Negative elongation factor A (Nelfa) in Mus musculus [Q8BG30]

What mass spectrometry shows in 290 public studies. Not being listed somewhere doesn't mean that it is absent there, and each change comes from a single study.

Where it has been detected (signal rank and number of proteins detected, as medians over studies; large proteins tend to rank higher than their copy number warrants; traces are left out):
• embryo head [rank 1200 of 7400 (1 study)]
• spermatocytes [rank 1400 of 7000 (1 study)]
• γδT17 cells [rank 1300 of 6100 (1 study)]
• mini-oocytes [rank 1500 of 6000 (1 study)]
• B cells [rank 1600 of 6000 (3 studies, 1200 to 2100)]
• spermatogonia [rank 1800 of 5900 (2 studies, 1800 to 1900)]
• Th2 cells [rank 2000 of 7200 (2 studies, 1800 to 2300)]
• pancreatic cancer cells [rank 2000 of 7100 (1 study)]
• fetal liver HSPCs [rank 1500 of 3800 (1 study)]
• ML-1 cells [rank 2100 of 7000 (1 study)]
• Hepa 1-6 cells [rank 2300 of 7800 (1 study)]
• posterior presomitic mesoderm [rank 2200 of 7400 (1 study)]
• spleen B cells [rank 2000 of 5900 (2 studies, 1800 to 2300)]
• BMA3.1A7 cells [rank 2000 of 5500 (1 study)]
• hepatoma cells [rank 2500 of 8600 (1 study)]
• E0771 cells [rank 2100 of 6000 (1 study)]
• granulosa cells [rank 1500 of 3200 (1 study)]
• round spermatids [rank 2100 of 6100 (2 studies, 1700 to 2500)]
• marginal zone B cells [rank 1900 of 4900 (1 study)]
• blood progenitor cells [rank 2500 of 8300 (1 study)]
• splenic marginal zone B cells [rank 1900 of 4900 (1 study)]
• bone marrow pro/pre-B cells [rank 1800 of 4200 (1 study)]
• pre-B cells [rank 1600 of 3100 (1 study)]
• microglia [rank 2300 of 6300 (7 studies, 1800 to 3000)]
• T cells [rank 2400 of 6800 (2 studies, 2300 to 2400)]
• primary myoblasts [rank 2200 of 6000 (1 study)]
• C2C12 myotubes [rank 2100 of 5300 (2 studies, 580 to 3600)]
• activated B cells [rank 2600 of 7800 (2 studies, 2100 to 3000)]
• anterior presomitic mesoderm [rank 2500 of 7500 (1 study)]
• bone marrow inflammatory monocytes [rank 2400 of 6700 (1 study)]
• T-cell blasts [rank 1900 of 4100 (1 study)]
• pancreatic islets [rank 2700 of 8400 (3 studies, 2300 to 2800)]
• CD8+ T cells [rank 2400 of 6700 (11 studies, middle half 2100 to 2600)]
• B16-F10 cells [rank 2500 of 7400 (1 study)]
• somites [rank 2600 of 7500 (1 study)]
• induced regulatory T cells [rank 1800 of 3800 (1 study)]
• thymus [rank 2700 of 7800 (3 studies, 2400 to 3000)]
• pluripotent stem cells [rank 2500 of 7000 (1 study)]
• CGR8 cells [rank 2400 of 6000 (1 study)]
• hematopoietic progenitor cells [rank 2500 of 6600 (1 study)]
• peritoneal exudate cells [rank 2100 of 4700 (1 study)]
• activated splenocytes [rank 2200 of 5000 (1 study)]
• lung tumor [rank 2100 of 4400 (1 study)]
• natural killer cells [rank 2100 of 4600 (2 studies, 2100 to 2200)]
• cytotoxic T cells [rank 2600 of 6600 (5 studies, 2500 to 3400)]
• embryonic stem cells [rank 2300 of 5100 (20 studies, middle half 2100 to 2600)]
• neural retina [rank 2500 of 6200 (2 studies, 2300 to 2700)]
• head [rank 2500 of 5800 (1 study)]
• naive CD8+ T cells [rank 2200 of 4700 (2 studies, 2100 to 2300)]
• neural stem cells [rank 2100 of 4000 (3 studies, 1600 to 2700)]
• CD4+ T cells [rank 2800 of 7100 (7 studies, 2000 to 3200)]
• embryo [rank 2500 of 5700 (1 study)]
• intestine [rank 2900 of 7800 (2 studies, 2600 to 3200)]
• AML cells [rank 2500 of 5600 (1 study)]
• embryonic cerebral cortex [rank 2600 of 6200 (2 studies, 2300 to 2900)]
• retina [rank 2500 of 5400 (6 studies, 1100 to 3500)]
• MutuDC cells [rank 2800 of 6400 (1 study)]
• pancreatic cancer organoids [rank 2500 of 5100 (1 study)]
• LM3 cells [rank 2700 of 5800 (1 study)]
• muscle stem cells [rank 2700 of 5900 (2 studies, 2600 to 2900)]
• preMegE bone marrow progenitors [rank 2300 of 4200 (1 study)]
• MEF cells [rank 2600 of 5100 (1 study)]
• lymph node T cells [rank 3000 of 7000 (1 study)]
• neuroblastoma tumor [rank 3300 of 8200 (2 studies, 2900 to 3700)]
• intestinal crypts [rank 2400 of 4100 (1 study)]
• intestinal organoids [rank 2700 of 5300 (2 studies, 2400 to 3100)]
• spleen [rank 3200 of 7500 (9 studies, middle half 3100 to 3500)]
• preCFU-E bone marrow progenitors [rank 2500 of 4400 (1 study)]
• gastruloids [rank 2700 of 5000 (1 study)]
• peritoneal macrophages [rank 3100 of 6800 (1 study)]
• colon epithelial cells [rank 2900 of 5800 (4 studies, 2600 to 3300)]
• kidney medullary cells [rank 2500 of 4200 (1 study)]
• bone marrow-derived macrophages [rank 3000 of 6300 (6 studies, 2300 to 4400)]
• cultured microglia [rank 3200 of 7000 (1 study)]
• glomerulus [rank 3100 of 6300 (3 studies, 2600 to 3900)]
• pancreatic epithelial cells [rank 2800 of 5400 (1 study)]
• testis [rank 3300 of 7200 (5 studies, 2100 to 4000)]
• Th17 cells [rank 3000 of 6000 (1 study)]
• astrocytes [rank 3200 of 6800 (2 studies, 2800 to 3600)]
• retinal progenitor cells [rank 2700 of 4700 (1 study)]
• lineage-negative bone marrow cells [rank 2500 of 4000 (1 study)]
• inhibitory forebrain neurons [rank 2400 of 3800 (1 study)]
• peritoneal mast cells [rank 2700 of 4700 (1 study)]
• embryonic fibroblasts [rank 3200 of 6700 (15 studies, middle half 2900 to 3800)]
• spinal cord neural stem cells [rank 2900 of 5400 (1 study)]
• immortalized bone marrow-derived macrophages [rank 2800 of 5100 (3 studies, 2100 to 3000)]
• alveolar type 2 cells [rank 2400 of 3700 (1 study)]
• Ba/F3 cells [rank 2900 of 5300 (2 studies, 2400 to 3400)]
• Pfa1 cells [rank 2600 of 4100 (1 study)]
• bone marrow monocytes [rank 2600 of 4100 (1 study)]
• KPK cells [rank 2400 of 3700 (1 study)]
• naive CD4+ T cells [rank 2700 of 4500 (1 study)]
• Hoxb8 progenitor cells [rank 2800 of 4800 (1 study)]
• blood myeloid cells [rank 3200 of 6000 (1 study)]
• heart [rank 2900 of 4900 (3 studies, 2400 to 4200)]
• lung adenocarcinoma cells [rank 3100 of 5500 (1 study)]
• NIH-3T3 cells [rank 3100 of 5700 (5 studies, 2500 to 3600)]
• mIMCD-3 cells [rank 2800 of 4700 (1 study)]
• blastocyst [rank 2800 of 4400 (3 studies, 2000 to 2900)]
• spinal cord macrophages [rank 3800 of 8400 (1 study)]
• macrophages [rank 3100 of 5500 (2 studies, 2800 to 3400)]
• fibroblasts [rank 3400 of 6400 (2 studies, 2000 to 4800)]
• LLC cells [rank 3100 of 5500 (1 study)]
• tenocytes [rank 3400 of 6200 (1 study)]
• Neuro-2a cells [rank 3600 of 6900 (3 studies, 2300 to 4000)]
• brain endothelial cells [rank 3400 of 6400 (2 studies, 3000 to 3800)]
• activated CD4+ T cells [rank 2900 of 4400 (1 study)]
• mast cells [rank 3500 of 6600 (1 study)]
• RAW264.7 cells [rank 3400 of 6200 (1 study)]
• IMG microglial cells [rank 3800 of 7700 (2 studies, 3600 to 4000)]
• cancer-associated fibroblasts [rank 3200 of 5500 (1 study)]
• J774A.1 cells [rank 3300 of 5900 (1 study)]
• cortex [rank 3500 of 6700 (1 study)]
• CLU177 cells [rank 2800 of 4100 (1 study)]
• subcutaneous adipose tissue [rank 4100 of 8700 (1 study)]
• kidney glomerulus [rank 4100 of 8800 (1 study)]
• neocortex [rank 3100 of 5100 (1 study)]
• spinal cord stem cell cultures [rank 3100 of 4900 (1 study)]
• GT1-7 cells [rank 2900 of 4200 (1 study)]
• visceral adipose tissue [rank 4100 of 8700 (1 study)]
• forebrain [rank 3900 of 7600 (1 study)]
• bEnd.3 cells [rank 3300 of 5300 (2 studies)]
• small cell lung cancer cells [rank 3400 of 5700 (1 study)]
• hypothalamus [rank 3600 of 6300 (1 study)]
• hepatocytes [rank 3700 of 6600 (3 studies, 2500 to 4900)]
• intestinal epithelial cells [rank 3900 of 7300 (1 study)]
• cortical neurons [rank 3800 of 6900 (3 studies, 1700 to 4000)]
• midbrain [rank 3300 of 5100 (1 study)]
• kidney tubules [rank 3600 of 6100 (2 studies)]
• colon [rank 4500 of 9400 (2 studies, 4100 to 4900)]
• Paneth cells (Mus musculus with Salmonella enterica) [rank 3200 of 4600 (1 study)]
• kidney [rank 4200 of 8100 (4 studies, 2200 to 4800)]
• preosteoclasts [rank 3500 of 5600 (1 study)]
• glomeruli [rank 4600 of 9700 (1 study)]
• BV-2 cells [rank 3700 of 6200 (3 studies, 3500 to 4200)]
• colon epithelium (Mus musculus with Citrobacter rodentium) [rank 3800 of 6300 (1 study)]
• immortalized macrophages [rank 3300 of 4900 (1 study)]
• brown adipose tissue [rank 4200 of 7900 (1 study)]
• cardiac outflow tract [rank 3800 of 6200 (1 study)]
• liver sinusoidal endothelial cells [rank 3900 of 6500 (1 study)]
• distal colon [rank 3800 of 6000 (1 study)]
• ovary [rank 4000 of 6900 (2 studies, 4000 to 4100)]
• C2C12 cells [rank 4200 of 7200 (1 study)]
• lung fibroblasts [rank 4100 of 7100 (1 study)]
• primary neurons [rank 4700 of 9200 (1 study)]
• ileum [rank 3800 of 6100 (1 study)]
• MH22a cells [rank 4000 of 6300 (1 study)]
• proximal colon [rank 3800 of 5900 (1 study)]
• bone marrow [rank 4400 of 7600 (2 studies, 4300 to 4500)]
• pancreas [rank 4500 of 7900 (1 study)]
• femur [rank 4000 of 6200 (1 study)]
• liver [rank 4100 of 6500 (19 studies, middle half 3300 to 4600)]
• stomach [rank 4800 of 8000 (2 studies, 4500 to 5000)]
• hippocampus [rank 4600 of 7600 (2 studies, 3600 to 5600)]
• pelvis [rank 4200 of 6100 (1 study)]
• lung [rank 4300 of 6300 (7 studies, 2200 to 5600)]
• brain [rank 4800 of 7800 (5 studies, 4600 to 5200)]
• gonadal white adipocytes [rank 4800 of 7600 (1 study)]
• striatum [rank 4600 of 7000 (2 studies, 3500 to 5700)]
• splenic red pulp macrophages [rank 4500 of 6400 (1 study)]
• skeletal muscle [rank 5000 of 7500 (2 studies, 4500 to 5600)]
• large intestine [rank 5000 of 7300 (1 study)]
• cerebral cortex [rank 5600 of 8600 (1 study)]
• thalamus [rank 6000 of 8800 (1 study)]

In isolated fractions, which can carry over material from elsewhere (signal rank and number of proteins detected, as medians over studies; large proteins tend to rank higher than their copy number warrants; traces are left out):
• embryonic stem cells, chromatin [rank 1000 of 5600 (2 studies, 930 to 1100)]
• early differentiated embryonic stem cells, chromatin [rank 970 of 4200 (1 study)]
• T-cell blasts, T-cell immunological synaptosomes [rank 860 of 3300 (1 study)]
• embryonic stem cells, nucleus [rank 1300 of 5400 (2 studies, 1100 to 1500)]
• liver, nuclear extract [rank 1900 of 6500 (1 study)]
• kidney, nuclear extract [rank 2100 of 7200 (1 study)]
• bone marrow, cytoplasm [rank 2100 of 7300 (1 study)]

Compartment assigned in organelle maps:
• nucleus [liver]

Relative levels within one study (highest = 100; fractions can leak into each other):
• blastocyst 100, 8-cell embryo 36, 4-cell embryo 33, late 2-cell embryo 32, down to late 1-cell embryo 20
• microglia 100, cultured microglia 25, BV-2 cells 15

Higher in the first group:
• blastocyst vs full-grown oocyte [blastocysts from C57BL/6J female x PWK/PhJ male mice, cultured in vitro from 8-cell embryos vs full-grown oocytes of C57BL/6J female mice]: quantified only in Blastocyst (n=2)
• transfected Kdo2-lipid A (1 ng/mL, 24 h) vs untreated [immortalized bone-marrow-derived macrophages from mice]: 1.6-fold (n=3)
• IFN-γ and LPS (24 h) vs untreated [mouse RAW264.7 macrophage cell line]: 2.6-fold (n=3, technical repeats)

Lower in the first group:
• anti-CD40 + IL-4 (40 h) vs naive [B cells purified from lymph nodes of adult C57BL/6 mice]: 1.9-fold (n=3)
• anti-IgM + anti-CD40 (40 h) vs naive [B cells purified from lymph nodes of adult C57BL/6 mice]: 1.5-fold (n=3)
• anti-IgM + anti-CD40 + IL-4 (40 h) vs naive [B cells purified from lymph nodes of adult C57BL/6 mice]: 1.6-fold (n=3)
• anti-IgM + IL-4 (40 h) vs naive [B cells purified from lymph nodes of adult C57BL/6 mice]: 1.6-fold (n=3)
• Compound 27 Elovl1 inhibitor (5 days) vs vehicle [cytoplasmic fraction of bone marrow cells from INR leukemic mice co-cultured with bone marrow endothelial cells]: 1.6-fold (n=3)
• CD3/CD28 activation for 48 h vs non-stimulated, empty vector [primary CD4+ T cells from mice transduced with an empty vector]: 1.7-fold (n=4)
• CYLD-deficient vs wild-type, day 3 of reprogramming [mouse embryonic fibroblasts and early iPSC colonies during reprogramming with Yamanaka factors]: 1.5-fold (n=3)
• day 4 neutrophils vs day 0 progenitors, control cells [neutrophils differentiated from mouse Hoxb8 cells for 4 days vs mouse Hoxb8 cell-derived progenitors, before differentiation]: 1.7-fold (n=3)
• 4 weeks vs 1 week of age [kidney of C57BL/6J mice]: 2-fold (n=10)
• Slc6a6 (TauT) knockout vs wild type [Lin-negative leukemia stem cells sorted from spleens of leukemic mice]: 1.5-fold (n=5)
• osmotic stress (sucrose 450 mosm/L, 24 h) vs control medium, both mock transfected [mouse embryonic fibroblast (MEF) cells]: 2-fold (n=5)
• osmotic stress (sucrose 450 mosm/L, 24 h) vs control medium, both Bpgm knockdown [mouse embryonic fibroblast (MEF) cells]: 2.1-fold (n=5)
• IFN-γ activation vs resting [phagosomes isolated from RAW264.7 mouse macrophages]: 2.8-fold (n=3)
• zygotene vs leptotene spermatocytes [sorted male germ cells from mouse testis]: 1.5-fold (n=3)

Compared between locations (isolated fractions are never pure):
• liver vs brain [Mus musculus]: 1.3-fold higher (n=2)
• lung vs liver, ZT7 [Mus musculus nuclear extract]: 1.7-fold lower (n=3)
• TIS vs parental cell lysate [Mus musculus T-cell blasts]: 5.1-fold higher (n=3)
• exosomes vs parental cell lysate [Mus musculus T-cell blasts]: 4.8-fold higher (n=3)
• TIS vs parental cell lysate [Mus musculus T-cell blasts]: 7.6-fold higher (n=3)
• exosomes vs parental cell lysate [Mus musculus T-cell blasts]: 1.8-fold higher (n=3)

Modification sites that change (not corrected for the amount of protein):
• S225 phosphorylation (Q8BG30): JAK2 V617F vs wild-type JAK2, both untreated [mouse Ba/F3 pro-B cells expressing JAK2]: quantified only in V617F untreated (n=4)
• S233 phosphorylation (Q8BG30): insulin (100 nM, 10 min) vs no insulin, in control cells [mouse 3T3-L1 adipocytes differentiated in culture]: 1.5-fold higher (n=6)
• S233 phosphorylation (Q8BG30): insulin (100 nM, 10 min) vs no insulin, in dexamethasone-treated cells [mouse 3T3-L1 adipocytes differentiated in culture]: 2-fold higher (n=4)
• S233 phosphorylation (Q8BG30): antimycin A vs untreated, both insulin-stimulated [mouse 3T3-L1 adipocytes differentiated in culture]: 3.4-fold lower (n=4)
• S363 phosphorylation (Q8BG30): insulin (100 nM, 10 min) vs no insulin, in MPQ-treated cells [mouse 3T3-L1 adipocytes differentiated in culture]: 1.7-fold higher (n=4)
• S363 phosphorylation (Q8BG30): MEK inhibitor vs DMSO [mouse Ba/F3 pro-B cells expressing JAK2 V617F]: 1.6-fold lower (n=4)
• S363 phosphorylation (Q8BG30): 4OHT induction of cRAF-ErT2 (2 h) vs non-induced, both with DMSO [Erk1-knockout, Erk2-null mouse embryonic stem cells expressing analogue-sensitive Erk2 Q103A and inducible cRAF-ErT2]: 2.1-fold higher (n=3)
• S363 phosphorylation (Q8BG30): 1-NM-PP1 vs DMSO pretreatment, both with 4OHT induction [Erk1-knockout, Erk2-null mouse embryonic stem cells expressing analogue-sensitive Erk2 Q103A and inducible cRAF-ErT2]: 2.3-fold lower (n=3)
• S363 phosphorylation (Q8BG30): 450 mOsm/l medium vs 350 mOsm/l control, both at 37 °C [quiescent primary lung fibroblasts from mice, grown to confluence in culture]: 1.4-fold lower (n=2)
• T157 phosphorylation (Q8BG30): HBSS starvation (1 h) vs fed DMEM, in ULK1-re-expressing cells [ULK1/ULK2 double knockout mouse embryonic fibroblasts]: 1.6-fold higher (n=5)
• T277 phosphorylation (Q8BG30): insulin stimulation vs no insulin, both untreated [3T3-L1 adipocytes differentiated in culture from fibroblasts]: quantified only in control insulin (n=4)
• T277 phosphorylation (Q8BG30): LY2090314 (100 nM, 20 min) vs DMSO [mouse 3T3-L1 adipocytes differentiated in culture]: 2.5-fold higher (n=4)
• T277 phosphorylation (Q8BG30): insulin (100 nM, 10 min) vs no insulin, in control cells [mouse 3T3-L1 adipocytes differentiated in culture]: 14-fold higher (n=6)
• T277 phosphorylation (Q8BG30): insulin (100 nM, 10 min) vs no insulin, in chronic insulin-treated cells [mouse 3T3-L1 adipocytes differentiated in culture]: 7.6-fold higher (n=4)
• T277 phosphorylation (Q8BG30): insulin (100 nM, 10 min) vs no insulin, in dexamethasone-treated cells [mouse 3T3-L1 adipocytes differentiated in culture]: 11-fold higher (n=4); this study has 4 more such comparisons
• T277 phosphorylation (Q8BG30): ruxolitinib and EPO vs EPO alone, wild-type JAK2 [mouse Ba/F3 pro-B cells expressing JAK2]: 3.7-fold lower (n=4)
• T277 phosphorylation (Q8BG30): quizartinib (1.5 h) vs untreated [mouse Ba/F3 cells expressing FLT3-ITD with the insertion in the juxtamembrane domain]: 5.5-fold lower (n=4)
• T277 phosphorylation (Q8BG30): quizartinib (24 h) vs untreated [mouse Ba/F3 cells expressing FLT3-ITD with the insertion in the juxtamembrane domain]: 1.7-fold lower (n=4)
• T277 phosphorylation (Q8BG30): HBSS starvation (1 h) vs fed DMEM, in ULK1-re-expressing cells [ULK1/ULK2 double knockout mouse embryonic fibroblasts]: 2.4-fold lower (n=5)